Macaca mulatta RBBP9 (Serine hydrolase RBBP9)

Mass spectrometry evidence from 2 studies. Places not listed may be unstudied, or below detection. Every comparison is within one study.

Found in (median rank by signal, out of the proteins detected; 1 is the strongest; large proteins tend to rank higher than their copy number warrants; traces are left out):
* kidney; rank 480 of 5900 (1 study)
* uterus; rank 860 of 4800 (1 study)
* pituitary gland; rank 1100 of 7200 (1 study)
* aortic arch; rank 920 of 4800 (1 study)
* spleen; rank 1100 of 6400 (1 study)
* liver; rank 950 of 4900 (1 study)
* fallopian tube; rank 1100 of 6400 (1 study)
* seminal plasma; rank 610 of 1600 (1 study)
* femoral artery; rank 890 of 3500 (1 study)
* stomach; rank 1300 of 6600 (1 study)
* adrenal gland; rank 1400 of 7100 (1 study)
* cecum; rank 1400 of 6500 (1 study)
* ovary; rank 1100 of 4400 (1 study)
* pancreas; rank 1200 of 5300 (1 study)
* carotid artery; rank 1200 of 4500 (1 study)
* lung; rank 1400 of 6200 (1 study)
* thyroid gland; rank 1300 of 5000 (1 study)
* skin of back; rank 1400 of 5300 (1 study)
* ileocecum; rank 1400 of 5300 (1 study)
* duodenum; rank 1600 of 5900 (1 study)
* hypothalamus; rank 1700 of 6100 (1 study)
* thymus; rank 1800 of 6800 (1 study)
* superior temporal gyrus; rank 1800 of 6000 (1 study)
* hippocampus; rank 1800 of 5800 (1 study)
* supramarginal gyrus; rank 2000 of 6200 (1 study)
* femoral vein; rank 1700 of 3300 (1 study)
* frontal pole; rank 2500 of 6000 (1 study)